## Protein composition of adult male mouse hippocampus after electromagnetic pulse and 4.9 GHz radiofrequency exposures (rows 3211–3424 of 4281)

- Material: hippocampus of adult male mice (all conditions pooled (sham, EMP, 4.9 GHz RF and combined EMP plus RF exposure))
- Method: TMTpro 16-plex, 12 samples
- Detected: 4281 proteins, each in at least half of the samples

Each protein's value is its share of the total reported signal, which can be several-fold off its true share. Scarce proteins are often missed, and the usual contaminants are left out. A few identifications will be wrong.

- Lamtor3 Ragulator complex protein LAMTOR3 | 26 ppm
- Lmbrd1 Lysosomal cobalamin transport escort protein LMBD1 | 26 ppm
- Mad1l1 Mitotic spindle assembly checkpoint protein MAD1 | 26 ppm
- Map6d1 MAP6 domain-containing protein 1 | 26 ppm
- Cog3 Conserved oligomeric Golgi complex subunit 3 | 26 ppm
- Tmub1 Transmembrane and ubiquitin-like domain-containing protein 1 | 26 ppm
- Rbm26 RNA-binding protein 26 | 26 ppm
- Magi1 Membrane-associated guanylate kinase, WW and PDZ domain-containing protein 1 | 26 ppm
- Commd3 COMM domain-containing protein 3 | 26 ppm
- Brox BRO1 domain-containing protein BROX | 26 ppm
- Snx17 Sorting nexin-17 | 26 ppm
- Gabra3 Gamma-aminobutyric acid receptor subunit alpha-3 | 26 ppm
- Msto1 Protein misato homolog 1 | 25 ppm
- Pigs GPI-anchor transamidase component PIGS | 25 ppm
- Ccz1 Vacuolar fusion protein CCZ1 homolog | 25 ppm
- Smarcd1 SWI/SNF-related matrix-associated actin-dependent regulator of chromatin subfamily D member 1 | 25 ppm
- Cpsf1 Cleavage and polyadenylation specificity factor subunit 1 | 25 ppm
- Dek Protein DEK | 25 ppm
- Necap2 Adaptin ear-binding coat-associated protein 2 | 25 ppm
- Pacsin3 Protein kinase C and casein kinase II substrate protein 3 | 25 ppm
- Sh3bp1 SH3 domain-binding protein 1 | 25 ppm
- Gucy1a1 Guanylate cyclase soluble subunit alpha-1 | 25 ppm
- Swi5 DNA repair protein SWI5 homolog | 25 ppm
- Rbm39 RNA-binding protein 39 | 25 ppm
- Alg5 Dolichyl-phosphate beta-glucosyltransferase | 25 ppm
- Abca5 Cholesterol transporter ABCA5 | 25 ppm
- Arhgef10 Rho guanine nucleotide exchange factor 10 | 25 ppm
- Hspa13 Heat shock 70 kDa protein 13 | 25 ppm
- Rbm12 RNA-binding protein 12 | 25 ppm
- Manf Mesencephalic astrocyte-derived neurotrophic factor | 25 ppm
- Sema4b Semaphorin-4B | 25 ppm
- Ufsp2 Ufm1-specific protease 2 | 25 ppm
- Klc4 Kinesin light chain 4 | 25 ppm
- Pptc7 Protein phosphatase PTC7 homolog | 25 ppm
- Nit1 Deaminated glutathione amidase | 25 ppm
- Enpp4 Bis(5'-adenosyl)-triphosphatase enpp4 | 25 ppm
- Ssrp1 FACT complex subunit SSRP1 | 25 ppm
- Kcnc3 Voltage-gated potassium channel KCNC3 | 25 ppm
- Cbx1 Chromobox protein homolog 1 | 25 ppm
- Tomm20 Mitochondrial import receptor subunit TOM20 homolog | 25 ppm
- Reln Reelin | 25 ppm
- Lrrtm1 Leucine-rich repeat transmembrane neuronal protein 1 | 25 ppm
- Luc7l Putative RNA-binding protein Luc7-like 1 | 25 ppm
- Cnpy3 Protein canopy homolog 3 | 25 ppm
- Hscb Iron-sulfur cluster co-chaperone protein HscB | 25 ppm
- Kctd8 BTB/POZ domain-containing protein KCTD8 | 25 ppm
- Gns N-acetylglucosamine-6-sulfatase | 25 ppm
- Pde4d 3',5'-cyclic-AMP phosphodiesterase 4D | 24 ppm
- Efnb2 Ephrin-B2 | 24 ppm
- Cstf3 Cleavage stimulation factor subunit 3 | 24 ppm
- Hdac6 Protein deacetylase HDAC6 | 24 ppm
- Gprc5b G-protein coupled receptor family C group 5 member B | 24 ppm
- Vps16 Vacuolar protein sorting-associated protein 16 homolog | 24 ppm
- Slc13a5 Na(+)/citrate cotransporter | 24 ppm
- Selenoo Protein adenylyltransferase SelO, mitochondrial | 24 ppm
- Phospho1 Phosphoethanolamine/phosphocholine phosphatase | 24 ppm
- Tmem43 Transmembrane protein 43 | 24 ppm
- Cntfr Ciliary neurotrophic factor receptor subunit alpha | 24 ppm
- Ap1s1 AP-1 complex subunit sigma-1A | 24 ppm
- Rab3ip Rab-3A-interacting protein | 24 ppm
- Ubr2 E3 ubiquitin-protein ligase UBR2 | 24 ppm
- Pnpo Pyridoxine-5'-phosphate oxidase | 24 ppm
- Aspscr1 Tether containing UBX domain for GLUT4 | 24 ppm
- Fam131b Protein FAM131B | 24 ppm
- Vamp3 Vesicle-associated membrane protein 3 | 24 ppm
- Babam1 BRISC and BRCA1-A complex member 1 | 24 ppm
- Castor2 Cytosolic arginine sensor for mTORC1 subunit 2 | 24 ppm
- Gatb Glutamyl-tRNA(Gln) amidotransferase subunit B, mitochondrial | 24 ppm
- Cracd Capping protein-inhibiting regulator of actin dynamics | 24 ppm
- Fam114a2 Protein FAM114A2 | 24 ppm
- Pdcl3 Phosducin-like protein 3 | 24 ppm
- Drg1 Developmentally-regulated GTP-binding protein 1 | 24 ppm
- Aatk Serine/threonine-protein kinase LMTK1 | 24 ppm
- Nyap2 Neuronal tyrosine-phosphorylated phosphoinositide-3-kinase adapter 2 | 24 ppm
- Fdxr NADPH:adrenodoxin oxidoreductase, mitochondrial | 24 ppm
- H1-2 Histone H1.2 | 24 ppm
- Fbxo22 F-box only protein 22 | 24 ppm
- Rims2 Regulating synaptic membrane exocytosis protein 2 | 24 ppm
- Abhd17a Alpha/beta hydrolase domain-containing protein 17A | 24 ppm
- Lynx1 Ly-6/neurotoxin-like protein 1 | 24 ppm
- Celf1 CUGBP Elav-like family member 1 | 24 ppm
- Ttc39c Tetratricopeptide repeat protein 39C | 24 ppm
- Dcun1d2 DCN1-like protein 2 | 24 ppm
- Sco2 Protein SCO2 homolog, mitochondrial | 24 ppm
- Ptdss2 Phosphatidylserine synthase 2 | 24 ppm
- Tmem263 Transmembrane protein 263 | 23 ppm
- Csnk1d Casein kinase I isoform delta | 23 ppm
- Rapgefl1 Rap guanine nucleotide exchange factor-like 1 | 23 ppm
- Col1a2 Collagen alpha-2(I) chain | 23 ppm
- Xpnpep3 Xaa-Pro aminopeptidase 3 | 23 ppm
- Stat3 Signal transducer and activator of transcription 3 | 23 ppm
- Emc8 ER membrane protein complex subunit 8 | 23 ppm
- Sh2d5 SH2 domain-containing protein 5 | 23 ppm
- Pkia cAMP-dependent protein kinase inhibitor alpha | 23 ppm
- Tcf20 Transcription factor 20 | 23 ppm
- Ttpal Alpha-tocopherol transfer protein-like | 23 ppm
- Amdhd2 N-acetylglucosamine-6-phosphate deacetylase | 23 ppm
- Psmd10 26S proteasome non-ATPase regulatory subunit 10 | 23 ppm
- Mib1 E3 ubiquitin-protein ligase MIB1 | 23 ppm
- Frmd8 FERM domain-containing protein 8 | 23 ppm
- Coasy Bifunctional coenzyme A synthase | 23 ppm
- Kcna3 Potassium voltage-gated channel subfamily A member 3 | 23 ppm
- Pgap1 GPI inositol-deacylase | 23 ppm
- Dtx3 Probable E3 ubiquitin-protein ligase DTX3 | 23 ppm
- Fez1 Fasciculation and elongation protein zeta-1 | 23 ppm
- Mrpl46 Large ribosomal subunit protein mL46 | 23 ppm
- Itpk1 Inositol-tetrakisphosphate 1-kinase | 23 ppm
- Matk Megakaryocyte-associated tyrosine-protein kinase | 23 ppm
- Apip Methylthioribulose-1-phosphate dehydratase | 23 ppm
- Ston2 Stonin-2 | 23 ppm
- Ube2z Ubiquitin-conjugating enzyme E2 Z | 23 ppm
- Pls1 Plastin-1 | 23 ppm
- Pcnp PEST proteolytic signal-containing nuclear protein | 23 ppm
- Ermp1 Endoplasmic reticulum metallopeptidase 1 | 23 ppm
- Frmd4a FERM domain-containing protein 4A | 23 ppm
- Nsun2 RNA cytosine C(5)-methyltransferase NSUN2 | 23 ppm
- Astn2 Astrotactin-2 | 23 ppm
- Kcnd3 A-type voltage-gated potassium channel KCND3 | 23 ppm
- Rbck1 RanBP-type and C3HC4-type zinc finger-containing protein 1 | 23 ppm
- Gys1 Glycogen [starch] synthase, muscle | 23 ppm
- Speg Striated muscle-specific serine/threonine-protein kinase | 23 ppm
- Lrp1b Low-density lipoprotein receptor-related protein 1B | 23 ppm
- Pelp1 Proline-, glutamic acid- and leucine-rich protein 1 | 23 ppm
- Cx3cl1 Fractalkine | 23 ppm
- Ppp1r1a Protein phosphatase 1 regulatory subunit 1A | 23 ppm
- Reep1 Receptor expression-enhancing protein 1 | 23 ppm
- Ift22 Intraflagellar transport protein 22 homolog | 23 ppm
- Ddhd1 Phospholipase DDHD1 | 23 ppm
- Pcdh19 Protocadherin-19 | 23 ppm
- Slc23a2 Solute carrier family 23 member 2 | 23 ppm
- Dcun1d3 DCN1-like protein 3 | 23 ppm
- Pars2 Probable proline--tRNA ligase, mitochondrial | 22 ppm
- Heatr5b HEAT repeat-containing protein 5B | 22 ppm
- Trappc2 Trafficking protein particle complex subunit 2 | 22 ppm
- Scg3 Secretogranin-3 | 22 ppm
- Aspa Aspartoacylase | 22 ppm
- Tub Tubby protein | 22 ppm
- S100b Protein S100-B | 22 ppm
- Cnbp CCHC-type zinc finger nucleic acid binding protein | 22 ppm
- Ppp4r3a Serine/threonine-protein phosphatase 4 regulatory subunit 3A | 22 ppm
- Rnf31 E3 ubiquitin-protein ligase RNF31 | 22 ppm
- Ankle2 Ankyrin repeat and LEM domain-containing protein 2 | 22 ppm
- Bcar1 Breast cancer anti-estrogen resistance protein 1 | 22 ppm
- Map4k5 Mitogen-activated protein kinase kinase kinase kinase 5 | 22 ppm
- Prpsap1 Phosphoribosyl pyrophosphate synthase-associated protein 1 | 22 ppm
- Mrpl58 Large ribosomal subunit protein mL62 | 22 ppm
- Faim2 Protein lifeguard 2 | 22 ppm
- Slc39a12 Zinc transporter ZIP12 | 22 ppm
- Ksr2 Kinase suppressor of Ras 2 | 22 ppm
- Clpb Mitochondrial disaggregase | 22 ppm
- Nup88 Nuclear pore complex protein Nup88 | 22 ppm
- Itch E3 ubiquitin-protein ligase Itchy | 22 ppm
- Clcc1 Chloride channel CLIC-like protein 1 | 22 ppm
- Dtymk Thymidylate kinase | 22 ppm
- Slc24a3 Sodium/potassium/calcium exchanger 3 | 22 ppm
- Supv3l1 ATP-dependent RNA helicase SUPV3L1, mitochondrial | 22 ppm
- Trpc4 Short transient receptor potential channel 4 | 22 ppm
- Lingo2 Leucine-rich repeat and immunoglobulin-like domain-containing nogo receptor-interacting protein 2 | 22 ppm
- Kcnj10 ATP-sensitive inward rectifier potassium channel 10 | 22 ppm
- Tmcc2 Transmembrane and coiled-coil domains protein 2 | 22 ppm
- Rmnd1 Required for meiotic nuclear division protein 1 homolog | 22 ppm
- Cavin1 Caveolae-associated protein 1 | 22 ppm
- Dpm1 Dolichol-phosphate mannosyltransferase subunit 1 | 22 ppm
- Hecw2 E3 ubiquitin-protein ligase HECW2 | 22 ppm
- Ppp2r2c Serine/threonine-protein phosphatase 2A 55 kDa regulatory subunit B gamma isoform | 22 ppm
- Txndc9 Thioredoxin domain-containing protein 9 | 22 ppm
- Ptk7 Inactive tyrosine-protein kinase 7 | 22 ppm
- Galnt16 Polypeptide N-acetylgalactosaminyltransferase 16 | 22 ppm
- Pcm1 Pericentriolar material 1 protein | 22 ppm
- Habp4 Intracellular hyaluronan-binding protein 4 | 22 ppm
- Cpd Carboxypeptidase D | 22 ppm
- Rbbp5 Retinoblastoma-binding protein 5 | 22 ppm
- Timm29 Mitochondrial import inner membrane translocase subunit Tim29 | 22 ppm
- Tinagl1 Tubulointerstitial nephritis antigen-like | 22 ppm
- Hace1 E3 ubiquitin-protein ligase HACE1 | 22 ppm
- Gtf2f2 General transcription factor IIF subunit 2 | 22 ppm
- S1pr1 Sphingosine 1-phosphate receptor 1 | 22 ppm
- Pon2 Serum paraoxonase/arylesterase 2 | 22 ppm
- Anp32e Acidic leucine-rich nuclear phosphoprotein 32 family member E | 22 ppm
- Fxyd7 FXYD domain-containing ion transport regulator 7 | 22 ppm
- Mia3 Transport and Golgi organization protein 1 homolog | 21 ppm
- Carhsp1 Calcium-regulated heat stable protein 1 | 21 ppm
- Pip4p2 Type 2 phosphatidylinositol 4,5-bisphosphate 4-phosphatase | 21 ppm
- Unc5a Netrin receptor UNC5A | 21 ppm
- Nfyc Nuclear transcription factor Y subunit gamma | 21 ppm
- Cnnm1 Metal transporter CNNM1 | 21 ppm
- Eif6 Eukaryotic translation initiation factor 6 | 21 ppm
- Lrrc8d Volume-regulated anion channel subunit LRRC8D | 21 ppm
- Acbd5 Acyl-CoA-binding domain-containing protein 5 | 21 ppm
- Nrip2 Nuclear receptor-interacting protein 2 | 21 ppm
- Slc33a1 Acetyl-coenzyme A transporter 1 | 21 ppm
- Mob1b MOB kinase activator 1B | 21 ppm
- Stx18 Syntaxin-18 | 21 ppm
- Golga5 Golgin subfamily A member 5 | 21 ppm
- Fam107a Actin-associated protein FAM107A | 21 ppm
- Cacna1c Voltage-dependent L-type calcium channel subunit alpha-1C | 21 ppm
- Washc3 WASH complex subunit 3 | 21 ppm
- Trappc4 Trafficking protein particle complex subunit 4 | 21 ppm
- Ift25 Intraflagellar transport protein 25 homolog | 21 ppm
- Rab30 Ras-related protein Rab-30 | 21 ppm
- Tab1 TGF-beta-activated kinase 1 and MAP3K7-binding protein 1 | 21 ppm
- Des Desmin | 21 ppm
- Alg1 Chitobiosyldiphosphodolichol beta-mannosyltransferase | 21 ppm
- Mcts2 Malignant T-cell-amplified sequence 2 | 21 ppm
- Mcf2l Guanine nucleotide exchange factor DBS | 21 ppm
- Kras GTPase KRas | 21 ppm
- Casp3 Caspase-3 | 21 ppm
- Plppr3 Phospholipid phosphatase-related protein type 3 | 21 ppm
- Rpl21 Large ribosomal subunit protein eL21 | 21 ppm
- Gopc Golgi-associated PDZ and coiled-coil motif-containing protein | 21 ppm
- Lrfn2 Leucine-rich repeat and fibronectin type-III domain-containing protein 2 | 21 ppm
- Nek9 Serine/threonine-protein kinase Nek9 | 21 ppm
- Rundc3a RUN domain-containing protein 3A | 21 ppm
- Mctp1 Multiple C2 and transmembrane domain-containing protein 1 | 21 ppm